Rattus norvegicus Ak8 (Adenylate kinase 8) [Q68FP8]

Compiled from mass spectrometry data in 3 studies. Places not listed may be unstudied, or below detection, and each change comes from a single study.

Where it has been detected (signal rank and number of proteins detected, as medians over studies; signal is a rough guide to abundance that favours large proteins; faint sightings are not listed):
• testis: rank 2300 of 4200 (2 studies, 1800 to 2800)

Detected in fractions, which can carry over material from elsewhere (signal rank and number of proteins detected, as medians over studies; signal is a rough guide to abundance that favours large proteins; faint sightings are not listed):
• spermatids, manchette: rank 490 of 1700 (1 study)

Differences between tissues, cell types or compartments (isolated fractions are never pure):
• testis vs kidney, in Rattus norvegicus: quantified only in testis (n=4)